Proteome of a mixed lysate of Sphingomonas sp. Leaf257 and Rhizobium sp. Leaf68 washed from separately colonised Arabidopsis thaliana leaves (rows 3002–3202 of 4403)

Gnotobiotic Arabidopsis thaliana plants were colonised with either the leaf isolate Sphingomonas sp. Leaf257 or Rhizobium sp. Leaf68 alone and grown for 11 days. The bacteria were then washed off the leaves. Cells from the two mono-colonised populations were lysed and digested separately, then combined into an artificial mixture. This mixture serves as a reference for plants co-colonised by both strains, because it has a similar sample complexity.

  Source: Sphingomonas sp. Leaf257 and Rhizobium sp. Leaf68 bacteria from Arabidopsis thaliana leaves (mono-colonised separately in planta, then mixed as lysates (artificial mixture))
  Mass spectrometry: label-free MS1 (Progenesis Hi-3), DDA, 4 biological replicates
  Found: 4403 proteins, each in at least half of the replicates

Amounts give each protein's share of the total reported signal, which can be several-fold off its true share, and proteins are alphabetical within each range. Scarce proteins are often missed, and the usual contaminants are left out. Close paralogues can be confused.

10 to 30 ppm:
gene or accession	protein name	matched species
1736231.3.peg.1016	hypothetical protein	Rhizobium sp. Leaf68
1736231.3.peg.1020	DNA-3-methyladenine glycosylase (EC 3.2.2.20)	Rhizobium sp. Leaf68
1736231.3.peg.1031	16S rRNA (uracil(1498)-N(3))-methyltransferase (EC 2.1.1.193)	Rhizobium sp. Leaf68
1736231.3.peg.1032	Glutamate--cysteine ligase (EC 6.3.2.2)	Rhizobium sp. Leaf68
1736231.3.peg.104	FIG007785: exported protein	Rhizobium sp. Leaf68
1736231.3.peg.1113	Flagellin protein FlaA	Rhizobium sp. Leaf68
1736231.3.peg.1124	Flagellar motor switch protein FliN	Rhizobium sp. Leaf68
1736231.3.peg.1133	Sulfate and thiosulfate import ATP-binding protein CysA (EC 3.6.3.25)	Rhizobium sp. Leaf68
1736231.3.peg.1148	RNA polymerase ECF-type sigma factor	Rhizobium sp. Leaf68
1736231.3.peg.117	Multidomain signal transduction protein including CheB-like methylesterase, CheR-like methyltransferase and BaeS-like histidine kinase	Rhizobium sp. Leaf68
1736231.3.peg.1183	hypothetical protein	Rhizobium sp. Leaf68
1736231.3.peg.1222	hypothetical protein	Rhizobium sp. Leaf68
1736231.3.peg.1310	Transcriptional regulator, MarR family	Rhizobium sp. Leaf68
1736231.3.peg.1341		Rhizobium sp. Leaf68
1736231.3.peg.135	Thymidylate kinase (EC 2.7.4.9)	Rhizobium sp. Leaf68
1736231.3.peg.1409	hypothetical protein	Rhizobium sp. Leaf68
1736231.3.peg.1434	N-acetyl-D-glucosamine ABC transporter, substrate-binding protein	Rhizobium sp. Leaf68
1736231.3.peg.1498	MotA/TolQ/ExbB proton channel family protein, probably associated with flagella	Rhizobium sp. Leaf68
1736231.3.peg.1578	Periplasmic hemin-binding protein	Rhizobium sp. Leaf68
1736231.3.peg.1584	hypothetical protein	Rhizobium sp. Leaf68
1736231.3.peg.1607	FIG01031092: hypothetical protein	Rhizobium sp. Leaf68
1736231.3.peg.1687	L-arabinose ABC transporter, permease protein AraH	Rhizobium sp. Leaf68
1736231.3.peg.169	Precorrin-2 oxidase (EC 1.3.1.76) @ Sirohydrochlorin ferrochelatase activity of CysG (EC 4.99.1.4) / Uroporphyrinogen-III methyltransferase (EC 2.1.1.107)	Rhizobium sp. Leaf68
1736231.3.peg.1728	3-hydroxybutyrate dehydrogenase (EC 1.1.1.30)	Rhizobium sp. Leaf68
1736231.3.peg.1795	hypothetical protein	Rhizobium sp. Leaf68
1736231.3.peg.1861	hypothetical protein	Rhizobium sp. Leaf68
1736231.3.peg.1866	hypothetical protein	Rhizobium sp. Leaf68
1736231.3.peg.1898	N-acylglucosamine 2-epimerase (EC 5.1.3.8)	Rhizobium sp. Leaf68
1736231.3.peg.19	Nitrogen assimilation regulatory protein Nac	Rhizobium sp. Leaf68
1736231.3.peg.1911	ABC transporter, ATP-binding protein (cluster 1, maltose/g3p/polyamine/iron)	Rhizobium sp. Leaf68
1736231.3.peg.1921	3-demethylubiquinone-9 3-methyltransferase	Rhizobium sp. Leaf68
1736231.3.peg.1940	Transcriptional regulator, ArsR family / Methyltransferase fusion	Rhizobium sp. Leaf68
1736231.3.peg.2033	hypothetical protein	Rhizobium sp. Leaf68
1736231.3.peg.2152	hypothetical protein	Rhizobium sp. Leaf68
1736231.3.peg.2159	L-alanine-DL-glutamate epimerase (EC 5.1.1.n1)	Rhizobium sp. Leaf68
1736231.3.peg.2177	ATP/GTP-binding site motif A	Rhizobium sp. Leaf68
1736231.3.peg.2215	Molybdopterin molybdenumtransferase (EC 2.10.1.1)	Rhizobium sp. Leaf68
1736231.3.peg.2332	Ribitol 2-dehydrogenase (EC 1.1.1.56)	Rhizobium sp. Leaf68
1736231.3.peg.2422	Pyridoxamine 5'-phosphate oxidase family protein	Rhizobium sp. Leaf68
1736231.3.peg.2435	NAD-dependent formate dehydrogenase alpha subunit	Rhizobium sp. Leaf68
1736231.3.peg.2436	Sulfur carrier protein FdhD	Rhizobium sp. Leaf68
1736231.3.peg.2439	Protein-L-isoaspartate O-methyltransferase (EC 2.1.1.77)	Rhizobium sp. Leaf68
1736231.3.peg.2445	Segregation and condensation protein B	Rhizobium sp. Leaf68
1736231.3.peg.2448	Soluble lytic murein transglycosylase (EC 3.2.1.-)	Rhizobium sp. Leaf68
1736231.3.peg.2452	Exodeoxyribonuclease III (EC 3.1.11.2)	Rhizobium sp. Leaf68
1736231.3.peg.2453	Methyl-accepting chemotaxis protein	Rhizobium sp. Leaf68
1736231.3.peg.2465	Ribulose-phosphate 3-epimerase (EC 5.1.3.1)	Rhizobium sp. Leaf68
1736231.3.peg.2487	Glycerol ABC transporter, ATP-binding protein GlpS	Rhizobium sp. Leaf68
1736231.3.peg.2599	Two-component sensor protein	Rhizobium sp. Leaf68
1736231.3.peg.2662	hypothetical protein	Rhizobium sp. Leaf68
1736231.3.peg.2705	3-hydroxyisobutyryl-CoA hydrolase (EC 3.1.2.4)	Rhizobium sp. Leaf68
1736231.3.peg.2728	ABC transporter, permease protein (cluster 3, basic aa/glutamine/opines) / ABC transporter, ATP-binding protein (cluster 3, basic aa/glutamine/opines)	Rhizobium sp. Leaf68
1736231.3.peg.2789	ABC transporter, substrate-binding protein (cluster 5, nickel/peptides/opines)	Rhizobium sp. Leaf68
1736231.3.peg.2921	T6SS component TssA (ImpA)	Rhizobium sp. Leaf68
1736231.3.peg.2984	Transketolase, C-terminal section (EC 2.2.1.1)	Rhizobium sp. Leaf68
1736231.3.peg.3015	tRNA pseudouridine(38-40) synthase (EC 5.4.99.12)	Rhizobium sp. Leaf68
1736231.3.peg.3042	DNA mismatch repair protein MutS	Rhizobium sp. Leaf68
1736231.3.peg.3045	RNA methyltransferase Atu0341	Rhizobium sp. Leaf68
1736231.3.peg.3046	SAM-dependent methyltransferase	Rhizobium sp. Leaf68
1736231.3.peg.3069	Adenosine deaminase (EC 3.5.4.4)	Rhizobium sp. Leaf68
1736231.3.peg.3074	Cytochrome O ubiquinol oxidase subunit I (EC 1.10.3.-)	Rhizobium sp. Leaf68
1736231.3.peg.3108	Uncharacterized sugar kinase	Rhizobium sp. Leaf68
1736231.3.peg.3132	Membrane-bound lytic murein transglycosylase B	Rhizobium sp. Leaf68
1736231.3.peg.3163	Carbon-nitrogen hydrolase	Rhizobium sp. Leaf68
1736231.3.peg.3229	Phosphonate ABC transporter ATP-binding protein PhnC (TC 3.A.1.9.1)	Rhizobium sp. Leaf68
1736231.3.peg.3235	Alpha-D-ribose 1-methylphosphonate 5-triphosphate synthase subunit PhnI (EC 2.7.8.37)	Rhizobium sp. Leaf68
1736231.3.peg.3236	Alpha-D-ribose 1-methylphosphonate 5-triphosphate synthase subunit PhnH (EC 2.7.8.37)	Rhizobium sp. Leaf68
1736231.3.peg.3258	METAL-ACTIVATED PYRIDOXAL ENZYME	Rhizobium sp. Leaf68
1736231.3.peg.3292	Transcriptional regulator, MarR family	Rhizobium sp. Leaf68
1736231.3.peg.3294	Porphobilinogen synthase (EC 4.2.1.24)	Rhizobium sp. Leaf68
1736231.3.peg.3343	Cyclic di-GMP binding protein precursor	Rhizobium sp. Leaf68
1736231.3.peg.3356	Multiple polyol-specific dehydrogenase (EC 1.1.1.-)	Rhizobium sp. Leaf68
1736231.3.peg.3430	D-mannonate oxidoreductase (EC 1.1.1.57)	Rhizobium sp. Leaf68
1736231.3.peg.3453	Iron-regulated protein A precursor	Rhizobium sp. Leaf68
1736231.3.peg.3553	Beta-lactamase class C-like and penicillin binding proteins (PBPs) superfamily	Rhizobium sp. Leaf68
1736231.3.peg.3579	ABC transporter, substrate-binding protein (cluster 5, nickel/peptides/opines)	Rhizobium sp. Leaf68
1736231.3.peg.361	hypothetical protein	Rhizobium sp. Leaf68
1736231.3.peg.3673	Outer membrane component of TAM transport system	Rhizobium sp. Leaf68
1736231.3.peg.3675	Methyl-accepting chemotaxis sensor/transducer protein	Rhizobium sp. Leaf68
1736231.3.peg.3775		Rhizobium sp. Leaf68
1736231.3.peg.390	Acyl-CoA dehydrogenase	Rhizobium sp. Leaf68
1736231.3.peg.3958	Aliphatic sulfonate monooxygenase family, FMNH2- or F420-dependent	Rhizobium sp. Leaf68
1736231.3.peg.3993	BUG/TctC family periplasmic protein	Rhizobium sp. Leaf68
1736231.3.peg.3997	Transcriptional regulator, IclR family	Rhizobium sp. Leaf68
1736231.3.peg.4099	hypothetical protein	Rhizobium sp. Leaf68
1736231.3.peg.4167	ABC transporter, ATP-binding protein (cluster 1, maltose/g3p/polyamine/iron)	Rhizobium sp. Leaf68
1736231.3.peg.4208	hypothetical protein	Rhizobium sp. Leaf68
1736231.3.peg.4223	Nitrate ABC transporter, substrate-binding protein	Rhizobium sp. Leaf68
1736231.3.peg.4228	Nitrite reductase	Rhizobium sp. Leaf68
1736231.3.peg.4240	hypothetical protein	Rhizobium sp. Leaf68
1736231.3.peg.4251	NAD(P) transhydrogenase subunit beta (EC 1.6.1.2)	Rhizobium sp. Leaf68
1736231.3.peg.4267	2,4-diketo-3-deoxy-L-fuconate hydrolase	Rhizobium sp. Leaf68
1736231.3.peg.4284	Anhydro-N-acetylmuramic acid kinase (EC 2.7.1.170)	Rhizobium sp. Leaf68
1736231.3.peg.4286	Exodeoxyribonuclease VII large subunit (EC 3.1.11.6)	Rhizobium sp. Leaf68
1736231.3.peg.4289	Hydrolase, HAD superfamily	Rhizobium sp. Leaf68
1736231.3.peg.4317	hypothetical protein	Rhizobium sp. Leaf68
1736231.3.peg.4338	ABC transporter, ATP-binding protein (cluster 13, osmolytes)	Rhizobium sp. Leaf68
1736231.3.peg.4449	Transcriptional regulator, AcrR family	Rhizobium sp. Leaf68
1736231.3.peg.4456	putative GerE/LuxR family transcriptional regulator	Rhizobium sp. Leaf68
1736231.3.peg.4475	Chemotaxis regulator - transmits chemoreceptor signals to flagellar motor components CheY	Rhizobium sp. Leaf68
1736231.3.peg.4484	Dihydropyrimidinase (EC 3.5.2.2) @ D-hydantoinase (EC 3.5.2.2)	Rhizobium sp. Leaf68
1736231.3.peg.4511	ATP-dependent, 3'-5' DNA helicase with strand annealing activity	Rhizobium sp. Leaf68
1736231.3.peg.4516	SAM-dependent methyltransferase	Rhizobium sp. Leaf68
1736231.3.peg.4610	Ferric iron ABC transporter, iron-binding protein	Rhizobium sp. Leaf68
1736231.3.peg.4646	Small heat shock protein	Rhizobium sp. Leaf68
1736231.3.peg.506	Ser-tRNA(Ala) deacylase @ Gly-tRNA(Ala) deacylase	Rhizobium sp. Leaf68
1736231.3.peg.539	ABC transporter, substrate-binding protein (cluster 1, maltose/g3p/polyamine/iron)	Rhizobium sp. Leaf68
1736231.3.peg.667	Transcription regulator [contains diacylglycerol kinase catalytic domain]	Rhizobium sp. Leaf68
1736231.3.peg.718	Dehydrogenase	Rhizobium sp. Leaf68
1736231.3.peg.765		Rhizobium sp. Leaf68
1736231.3.peg.766	hypothetical protein	Rhizobium sp. Leaf68
1736231.3.peg.822	Chloride channel protein	Rhizobium sp. Leaf68
1736231.3.peg.852	MBL-fold metallo-hydrolase superfamily	Rhizobium sp. Leaf68
1736231.3.peg.88	Triosephosphate isomerase (EC 5.3.1.1)	Rhizobium sp. Leaf68
1736231.3.peg.885	4-hydroxy-3-methylbut-2-enyl diphosphate reductase (EC 1.17.7.4)	Rhizobium sp. Leaf68
1736231.3.peg.894	Signal recognition particle GTPase	Rhizobium sp. Leaf68
1736231.3.peg.898	Hydrolase	Rhizobium sp. Leaf68
1736231.3.peg.924	3-methylmercaptopropionyl-CoA dehydrogenase (DmdC)	Rhizobium sp. Leaf68
1736231.3.peg.969		Rhizobium sp. Leaf68
1736231.3.peg.979	DNA mismatch repair protein MutL	Rhizobium sp. Leaf68
1736309.3.peg.102	L-fuconate dehydratase (EC 4.2.1.68), type 2	Sphingomonas sp. Leaf257
1736309.3.peg.1062	hypothetical protein	Sphingomonas sp. Leaf257
1736309.3.peg.1070	hypothetical protein	Sphingomonas sp. Leaf257
1736309.3.peg.1074	hypothetical protein	Sphingomonas sp. Leaf257
1736309.3.peg.1093	hypothetical protein	Sphingomonas sp. Leaf257
1736309.3.peg.1100	PQQ-dependent oxidoreductase, gdhB family	Sphingomonas sp. Leaf257
1736309.3.peg.1101	hypothetical protein	Sphingomonas sp. Leaf257
1736309.3.peg.1167	hypothetical protein	Sphingomonas sp. Leaf257
1736309.3.peg.1204	hypothetical protein	Sphingomonas sp. Leaf257
1736309.3.peg.1265	Methylenetetrahydrofolate--tRNA-(uracil-5-)-methyltransferase TrmFO (EC 2.1.1.74)	Sphingomonas sp. Leaf257
1736309.3.peg.1266	hypothetical protein	Sphingomonas sp. Leaf257
1736309.3.peg.1428	Nicotinate-nucleotide--dimethylbenzimidazole phosphoribosyltransferase (EC 2.4.2.21)	Sphingomonas sp. Leaf257
1736309.3.peg.1468	Uronate isomerase (EC 5.3.1.12)	Sphingomonas sp. Leaf257
1736309.3.peg.1575	hypothetical protein	Sphingomonas sp. Leaf257
1736309.3.peg.1779	Uncharacterized iron-regulated membrane protein	Sphingomonas sp. Leaf257
1736309.3.peg.1815	Phosphoserine phosphatase (EC 3.1.3.3)	Sphingomonas sp. Leaf257
1736309.3.peg.1847	hypothetical protein	Sphingomonas sp. Leaf257
1736309.3.peg.1861	Deoxyguanosinetriphosphate triphosphohydrolase (EC 3.1.5.1)	Sphingomonas sp. Leaf257
1736309.3.peg.1905	Kup system potassium uptake protein	Sphingomonas sp. Leaf257
1736309.3.peg.1910	Protein containing domains DUF403	Sphingomonas sp. Leaf257
1736309.3.peg.1914	Aminomethyltransferase	Sphingomonas sp. Leaf257
1736309.3.peg.1943	FIG00820637:: Acyl dehydratase	Sphingomonas sp. Leaf257
1736309.3.peg.1971	hypothetical protein	Sphingomonas sp. Leaf257
1736309.3.peg.1972	hypothetical protein	Sphingomonas sp. Leaf257
1736309.3.peg.2048	hypothetical protein	Sphingomonas sp. Leaf257
1736309.3.peg.2051	FrmR: Negative transcriptional regulator of formaldehyde detoxification operon	Sphingomonas sp. Leaf257
1736309.3.peg.2140	hypothetical protein	Sphingomonas sp. Leaf257
1736309.3.peg.2186	Uncharacterized ABC1 family protein Rsph17029_4038	Sphingomonas sp. Leaf257
1736309.3.peg.2350	RNA methyltransferase Atu0341	Sphingomonas sp. Leaf257
1736309.3.peg.2379	hypothetical protein	Sphingomonas sp. Leaf257
1736309.3.peg.2388	Nucleoside triphosphate pyrophosphohydrolase MazG (EC 3.6.1.8)	Sphingomonas sp. Leaf257
1736309.3.peg.2496	hypothetical protein	Sphingomonas sp. Leaf257
1736309.3.peg.2513	hypothetical protein	Sphingomonas sp. Leaf257
1736309.3.peg.2552	hypothetical protein	Sphingomonas sp. Leaf257
1736309.3.peg.2639	FIG00637399: hypothetical protein	Sphingomonas sp. Leaf257
1736309.3.peg.2647	hypothetical protein	Sphingomonas sp. Leaf257
1736309.3.peg.2650	hypothetical protein	Sphingomonas sp. Leaf257
1736309.3.peg.2717	hypothetical protein	Sphingomonas sp. Leaf257
1736309.3.peg.2754	hypothetical protein	Sphingomonas sp. Leaf257
1736309.3.peg.2761	Potassium efflux system KefA protein / Small-conductance mechanosensitive channel	Sphingomonas sp. Leaf257
1736309.3.peg.2803	probable sufite oxidase (EC 1.8.3.1)	Sphingomonas sp. Leaf257
1736309.3.peg.2833	YoeB toxin protein	Sphingomonas sp. Leaf257
1736309.3.peg.2956	Peptide-methionine (S)-S-oxide reductase MsrA (EC 1.8.4.11)	Sphingomonas sp. Leaf257
1736309.3.peg.3000	Cell-division-associated, ABC-transporter-like signaling protein FtsE	Sphingomonas sp. Leaf257
1736309.3.peg.3105	Thymidylate synthase (EC 2.1.1.45)	Sphingomonas sp. Leaf257
1736309.3.peg.3124	Uncharacterized protein YjgR	Sphingomonas sp. Leaf257
1736309.3.peg.3189	3-hydroxyisobutyrate dehydrogenase (EC 1.1.1.31)	Sphingomonas sp. Leaf257
1736309.3.peg.3206	UDP-N-acetylmuramate--L-alanine ligase (EC 6.3.2.8)	Sphingomonas sp. Leaf257
1736309.3.peg.323	CCA tRNA nucleotidyltransferase (EC 2.7.7.72)	Sphingomonas sp. Leaf257
1736309.3.peg.33	hypothetical protein	Sphingomonas sp. Leaf257
1736309.3.peg.3321	hypothetical protein	Sphingomonas sp. Leaf257
1736309.3.peg.333	High-affinity choline uptake protein BetT	Sphingomonas sp. Leaf257
1736309.3.peg.3405	hypothetical protein	Sphingomonas sp. Leaf257
1736309.3.peg.3433	Glutathione peroxidase (EC 1.11.1.9) @ Thioredoxin peroxidase (EC 1.11.1.15)	Sphingomonas sp. Leaf257
1736309.3.peg.3501	hypothetical protein	Sphingomonas sp. Leaf257
1736309.3.peg.3502	DNA mismatch repair protein MutL	Sphingomonas sp. Leaf257
1736309.3.peg.3504	Rod shape-determining protein MreC	Sphingomonas sp. Leaf257
1736309.3.peg.3624	FIG006611: nucleotidyltransferase	Sphingomonas sp. Leaf257
1736309.3.peg.3652	hypothetical protein	Sphingomonas sp. Leaf257
1736309.3.peg.3672	hypothetical protein	Sphingomonas sp. Leaf257
1736309.3.peg.3726	cAMP-binding proteins - catabolite gene activator and regulatory subunit of cAMP-dependent protein kinases	Sphingomonas sp. Leaf257
1736309.3.peg.3747	Ferredoxin reductase	Sphingomonas sp. Leaf257
1736309.3.peg.3769	Mobile element protein	Sphingomonas sp. Leaf257
1736309.3.peg.3907	hypothetical protein	Sphingomonas sp. Leaf257
1736309.3.peg.3931	Uncharacterized protein, possibly involved in aromatic compounds catabolism	Sphingomonas sp. Leaf257
1736309.3.peg.3942	CarD-like transcriptional regulator	Sphingomonas sp. Leaf257
1736309.3.peg.4030	hypothetical protein	Sphingomonas sp. Leaf257
1736309.3.peg.4037	hypothetical protein	Sphingomonas sp. Leaf257
1736309.3.peg.4053	Na(+)/H(+) antiporter	Sphingomonas sp. Leaf257
1736309.3.peg.4134	MBL-fold metallo-hydrolase superfamily	Sphingomonas sp. Leaf257
1736309.3.peg.464	Phosphopantetheine adenylyltransferase (EC 2.7.7.3)	Sphingomonas sp. Leaf257
1736309.3.peg.502	RNA binding S1 domain protein	Sphingomonas sp. Leaf257
1736309.3.peg.524	Candidate 1: dienelactone hydrolase	Sphingomonas sp. Leaf257
1736309.3.peg.741	hypothetical protein	Sphingomonas sp. Leaf257
1736309.3.peg.758	beta-galactosidase (EC 3.2.1.23)	Sphingomonas sp. Leaf257
1736309.3.peg.818	Uncharacterized protein GguC	Sphingomonas sp. Leaf257
1736309.3.peg.856	5-aminolevulinate synthase (EC 2.3.1.37)	Sphingomonas sp. Leaf257
1736309.3.peg.991	COG2740: Predicted nucleic-acid-binding protein implicated in transcription termination / Ribosomal protein L7Ae family protein YlxQ	Sphingomonas sp. Leaf257
1736309.3.peg.995	PQQ-dependent oxidoreductase, gdhB family	Sphingomonas sp. Leaf257

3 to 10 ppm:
gene or accession	protein name
1736231.3.peg.378	Ligand-binding SRPBCC domain protein family
1736231.3.peg.813	hypothetical protein